Elp4 (Elongator complex protein 4) in Mus musculus

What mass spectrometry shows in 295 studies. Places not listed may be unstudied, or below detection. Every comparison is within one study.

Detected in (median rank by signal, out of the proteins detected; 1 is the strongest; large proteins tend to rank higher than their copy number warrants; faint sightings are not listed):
• Ba/F3 cells — #1300 of 5300 (2 studies, 230 to 2300)
• E0771 cells — #1500 of 6000 (1 study)
• head — #1500 of 5800 (1 study)
• somites — #1900 of 7500 (1 study)
• B16-F10 cells — #1900 of 7400 (1 study)
• immortalized macrophages — #1600 of 4900 (1 study)
• neural stem cells — #1800 of 6200 (2 studies, 1200 to 2400)
• pancreatic cancer organoids — #1600 of 5100 (1 study)
• anterior presomitic mesoderm — #2000 of 7500 (1 study)
• embryo — #1800 of 5700 (1 study)
• posterior presomitic mesoderm — #2000 of 7400 (1 study)
• Th2 cells — #2100 of 7200 (2 studies, 1700 to 2600)
• fetal liver HSPCs — #1600 of 3800 (1 study)
• primary neurons — #2500 of 9200 (1 study)
• astrocytes — #2100 of 6200 (1 study)
• Pfa1 cells — #1800 of 4100 (1 study)
• ML-1 cells — #2300 of 7000 (1 study)
• B16 cells — #2100 of 5600 (1 study)
• muscle stem cells — #2300 of 6900 (1 study)
• embryonic fibroblasts — #2300 of 6500 (18 studies, middle half 1900 to 3500)
• neuroblastoma tumor — #2700 of 8200 (2 studies, 2500 to 2800)
• midbrain — #2100 of 5100 (1 study)
• C2C12 cells — #2300 of 6100 (2 studies, 1900 to 2800)
• small cell lung cancer cells — #2300 of 5700 (1 study)
• embryo head — #2600 of 7400 (1 study)
• blood progenitor cells — #2800 of 8300 (1 study)
• mini-oocytes — #2400 of 6000 (1 study)
• thalamus — #3100 of 8800 (1 study)
• MH22a cells — #2600 of 6300 (1 study)
• MPC3 cells — #1700 of 2500 (1 study)
• CLU177 cells — #2100 of 4100 (1 study)
• lymph node T cells — #2800 of 7000 (1 study)
• cortical cultures — #2200 of 4200 (1 study)
• cortical neurons — #2600 of 6000 (5 studies, 2000 to 3600)
• iKras PDAC cells — #2400 of 5100 (1 study)
• corpus callosum — #2200 of 4500 (1 study)
• CD8+ T cells — #2700 of 6700 (12 studies, middle half 2200 to 3300)
• NSC-34 cells — #2700 of 6300 (1 study)
• testis — #3300 of 9600 (2 studies, 1500 to 5200)
• Hepa 1-6 cells — #3000 of 7800 (1 study)
• diaphragm — #2700 of 6100 (1 study)
• MutuDC cells — #2700 of 6400 (1 study)
• tenocytes — #2700 of 6200 (1 study)
• BMA3.1A7 cells — #2600 of 5500 (1 study)
• kidney tubules — #2700 of 6100 (2 studies, 2600 to 2800)
• Pfa1 embryonic fibroblasts — #1800 of 2800 (1 study)
• immortalized bone marrow-derived macrophages — #2600 of 5700 (2 studies, 2300 to 3000)
• cerebral cortex — #2900 of 6700 (8 studies, middle half 2300 to 3700)
• prefrontal cortex — #2700 of 5600 (4 studies, 2500 to 3100)
• neocortex — #2600 of 5100 (1 study)
• striatum — #2900 of 6500 (5 studies, 1400 to 4400)
• LM3 cells — #2800 of 5800 (1 study)
• naive CD4+ T cells — #2400 of 4500 (1 study)
• cancer-associated fibroblasts — #2800 of 5500 (1 study)
• NIH-3T3 cells — #2700 of 5300 (6 studies, 2300 to 3800)
• pancreatic cancer cells — #3100 of 7100 (1 study)
• activated splenocytes — #2700 of 5000 (1 study)
• embryonic stem cells — #2700 of 5100 (22 studies, middle half 2400 to 3300)
• cortical cultures (Mus musculus with Human alphaherpesvirus 1) — #2400 of 4100 (1 study)
• hippocampal neurons — #3400 of 8000 (1 study)
• spermatogonia — #3000 of 5900 (2 studies, 2100 to 3800)
• Th17 cells — #3000 of 6000 (1 study)
• fibroblasts — #3100 of 6400 (2 studies, 3000 to 3100)
• IMG microglial cells — #3400 of 7700 (2 studies, 3100 to 3800)
• pluripotent stem cells — #3300 of 7000 (1 study)
• mIMCD3 cells — #2900 of 5400 (1 study)
• MEF cells — #2800 of 5100 (1 study)
• colon epithelial cells — #3100 of 6200 (2 studies, 2200 to 4000)
• activated B cells — #3500 of 7800 (2 studies, 3000 to 3900)
• CD4+ T cells — #3300 of 7100 (5 studies, 2400 to 4500)
• nucleus accumbens — #2900 of 5400 (1 study)
• brown adipose tissue — #3200 of 6300 (2 studies, 2300 to 4000)
• brain — #3200 of 6600 (21 studies, middle half 2900 to 3600)
• Hoxb8 progenitor cells — #2800 of 4800 (1 study)
• BV-2 cells — #3200 of 6200 (3 studies, 2100 to 3600)
• cortical astrocytes — #3300 of 6500 (1 study)
• heart left ventricle — #2900 of 5000 (1 study)
• dentate gyrus — #2800 of 4700 (1 study)
• activated CD4+ T cells — #2800 of 4600 (2 studies, 2700 to 2900)
• RAW264.7 cells — #3100 of 5500 (2 studies, 3000 to 3100)
• LLC cells — #3100 of 5500 (1 study)
• cardiac outflow tract — #3300 of 6200 (1 study)
• cortical neurons (Mus musculus with West Nile virus) — #2900 of 4800 (1 study)
• pancreatic islets — #3500 of 7200 (4 studies, 3100 to 3900)
• GT1-7 cells — #2500 of 3700 (1 study)
• heart — #3200 of 5900 (3 studies, 2100 to 4000)
• hypothalamus — #3300 of 6300 (5 studies, 2100 to 4400)
• hippocampus — #3200 of 5800 (17 studies, middle half 2700 to 3900)
• bone marrow-derived macrophages — #3400 of 6500 (3 studies, 3300 to 3600)
• bEnd.3 cells — #3100 of 5300 (2 studies, 3100 to 3200)
• T cells — #3500 of 6800 (2 studies, 3400 to 3600)
• spinal cord stem cell cultures — #3000 of 4900 (1 study)
• inhibitory forebrain neurons — #2600 of 3800 (1 study)
• B cells — #3600 of 7100 (2 studies, 2700 to 4500)
• Paneth cells — #2900 of 4600 (1 study)
• Neuro-2a cells — #3700 of 7200 (2 studies, 3400 to 3900)
• gastruloids — #3100 of 5000 (1 study)
• embryonic cerebral cortex — #3400 of 6200 (2 studies, 3200 to 3700)
• lung adenocarcinoma cells — #3300 of 5500 (1 study)
• retinal progenitor cells — #3000 of 4700 (1 study)
• thymus — #3300 of 5800 (2 studies, 1600 to 5100)
• dorsal root ganglion — #4200 of 8800 (2 studies, 4000 to 4300)
• hematopoietic progenitor cells — #3600 of 6600 (1 study)
• olfactory bulb — #3200 of 5200 (2 studies, 2100 to 4300)
• Paneth cells (Mus musculus with Salmonella enterica) — #3000 of 4600 (1 study)
• N9 microglia — #3600 of 6300 (1 study)
• visceral adipose tissue — #4300 of 8700 (1 study)
• spermatocytes — #3800 of 7000 (1 study)
• cortex — #3700 of 6700 (1 study)
• cytotoxic T cells — #3700 of 6600 (5 studies, 2800 to 3800)
• podocytes — #4000 of 7400 (1 study)
• calvarial osteoblasts — #3200 of 4800 (1 study)
• glomeruli — #4600 of 9700 (1 study)
• subcutaneous adipose tissue — #4400 of 8700 (1 study)
• spleen — #4200 of 7900 (6 studies, 3500 to 5900)
• colon — #4600 of 9400 (2 studies, 4000 to 5100)
• cerebellum — #3800 of 6600 (5 studies, 2900 to 4200)
• soleus muscle — #3300 of 4800 (1 study)
• retina — #3900 of 6700 (4 studies, 2700 to 5000)
• MIN6 cells — #3600 of 5600 (2 studies, 1900 to 5400)
• kidney — #4400 of 8200 (3 studies, 1700 to 5300)
• spinal cord macrophages — #4500 of 8400 (1 study)
• mast cells — #4000 of 6600 (1 study)
• spinal cord neural stem cells — #3700 of 5400 (1 study)
• sciatic nerve — #4200 of 7000 (3 studies, 4000 to 4400)
• J774A.1 cells — #3900 of 5900 (1 study)
• CGR8 cells — #3900 of 6000 (1 study)
• liver — #4100 of 6500 (19 studies, middle half 3400 to 4400)
• forebrain — #4500 of 7600 (1 study)
• lung — #4500 of 7500 (6 studies, 3600 to 5900)
• stomach — #4500 of 7700 (1 study)
• round spermatids — #4400 of 7000 (1 study)
• lung fibroblasts — #4400 of 7100 (1 study)
• paw skin — #4600 of 6900 (2 studies, 4100 to 5200)
• pancreas — #4800 of 7400 (2 studies, 4800 to 4900)
• thoracic aorta — #5100 of 7900 (1 study)
• glomerulus — #5000 of 7400 (2 studies, 4300 to 5700)
• ovary — #5200 of 7900 (1 study)

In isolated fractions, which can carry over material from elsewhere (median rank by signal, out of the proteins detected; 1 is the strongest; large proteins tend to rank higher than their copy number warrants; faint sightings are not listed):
• C2C12 cells, cytoplasm — #1500 of 6900 (1 study)
• bone marrow, cytoplasm — #2300 of 8000 (1 study)

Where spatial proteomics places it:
• cytoplasm — liver

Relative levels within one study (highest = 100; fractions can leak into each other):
• BV-2 cells 100, cultured microglia 24, microglia 10
• brain 100, liver 63, kidney 53
• fractions of neural stem cells: cytosol 100, whole 71, nucleus 28

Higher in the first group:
• LPS + IL-4 stimulation vs naive [primary B cells from mouse lymph nodes, activated in culture]: 3.4x (n=3)
• activated vs naive [primary B cells from mouse lymph nodes]: 1.9x (n=3)
• LPS and IL-4 (24 h) vs naive [CD19+ B cells sorted from lymph nodes of adult C57BL/6 mice]: 2x (n=3)
• anti-CD40 (40 h) vs naive [B cells purified from lymph nodes of adult C57BL/6 mice]: 1.7x (n=3)
• anti-CD40 + IL-4 (40 h) vs naive [B cells purified from lymph nodes of adult C57BL/6 mice]: 2.5x (n=3)
• anti-IgM (40 h) vs naive [B cells purified from lymph nodes of adult C57BL/6 mice]: 2.7x (n=3)
• anti-IgM + anti-CD40 (40 h) vs naive [B cells purified from lymph nodes of adult C57BL/6 mice]: 3x (n=3); this study has 2 more such comparisons
• CD3/CD28 stimulation for 48 h vs not stimulated, Foxk1 knockout [CD8+ T cells from wild-type mice]: 2.2x (n=4)
• 72 h vs 0 h [mouse embryonic stem cell-derived gastruloids]: 1.7x (n=3)
• 96 h vs 0 h [mouse embryonic stem cell-derived gastruloids]: 1.8x (n=3)
• 120 h vs 0 h [mouse embryonic stem cell-derived gastruloids]: 1.7x (n=3)
• Pam3CSK4 priming then transfected lipid IVa vs untreated [immortalized bone-marrow-derived macrophages from mice]: 2.3x (n=3)
• valinomycin with oleic acid vs valinomycin alone [mouse NIH-3T3 fibroblasts]: quantified only in Valinomycin + oleic acid (n=3)

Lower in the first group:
• MYCi361 vs untreated, both activated [primary B cells from mouse lymph nodes]: 1.5x (n=3)
• CYLD-deficient vs wild-type, day 3 of reprogramming [mouse embryonic fibroblasts and early iPSC colonies during reprogramming with Yamanaka factors]: 1.8x (n=3)
• CYLD-deficient vs wild-type, day 4 of reprogramming [mouse embryonic fibroblasts and early iPSC colonies during reprogramming with Yamanaka factors]: 1.9x (n=3)
• epiblast-like stem cells (72 h) vs 2iL ground state [mouse E14Tg2a embryonic stem cells]: 1.9x (n=3)
• 2iL to serum/LIF for 1 day vs 2iL [mouse E14Tg2a embryonic stem cells]: 1.9x (n=3)
• 2iL to serum/LIF for 3 days vs 2iL [mouse E14Tg2a embryonic stem cells]: 1.9x (n=3)
• 6-AN/Cys@ZIF-8 (24 h) vs untreated [mouse Hepa1-6 hepatoma cells]: 1.6x (n=4)
• day 4 neutrophils vs day 0 progenitors, control cells [neutrophils differentiated from mouse Hoxb8 cells for 4 days vs mouse Hoxb8 cell-derived progenitors, before differentiation]: 2.3x (n=3)
• 4 weeks vs 1 week of age [kidney of C57BL/6J mice]: 1.6x (n=10)
• osmotic stress (sucrose 450 mosm/L, 24 h) vs control medium, both mock transfected [mouse embryonic fibroblast (MEF) cells]: 1.6x (n=5)
• osmotic stress (sucrose 450 mosm/L, 24 h) vs control medium, both Bpgm knockdown [mouse embryonic fibroblast (MEF) cells]: 1.9x (n=5)
• APP NL-G-F knock-in vs wild type, 12 months old [CD11b-positive microglia isolated from cerebrum of mice]: 1.8x (n=3)
• dietary restriction vs ad libitum feeding [small intestinal crypts of young mice]: 2.4x (n=4)

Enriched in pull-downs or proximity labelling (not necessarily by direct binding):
• β4-mCherry pull-down vs mCherry alone [anti-mCherry immunoprecipitates from lentivirally transduced primary cortical neurons of mouse embryos cultured in vitro]: quantified only in β4 bait (n=4)
• β17-mCherry pull-down vs mCherry alone [anti-mCherry immunoprecipitates from lentivirally transduced primary cortical neurons of mouse embryos cultured in vitro]: quantified only in β17 bait (n=4)
• BirA*-ILK proximity labelling vs BirA* control [streptavidin pull-downs of biotinylated proteins from mouse im-PSC-C2 pancreatic fibroblasts]: quantified only in ILK bait (n=3)

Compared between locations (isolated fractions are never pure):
• BFP-positive vs reporter-negative cells [FACS-sorted cells from mouse embryonic stem cell-derived gastruloids]: 1.6x lower (n=3)
• kidney vs brain [Mus musculus]: 1.9x lower (n=2)
• liver vs brain [Mus musculus]: 1.6x lower (n=2)
• nucleus vs whole cell input [mouse neural stem cells]: 2.6x lower (n=4)
• nucleus vs cytosol [mouse neural stem cells]: 3.6x lower (n=4)
• thymus vs spleen [Mus musculus]: quantified only in thymus (n=3)

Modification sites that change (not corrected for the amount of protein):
• Y181 phosphotyrosine (Q9ER73): Fgfr2 lacking exon 18 vs full-length Fgfr2 [mouse NMuMG mammary epithelial cells stably expressing the indicated construct]: 2.8x lower (n=3)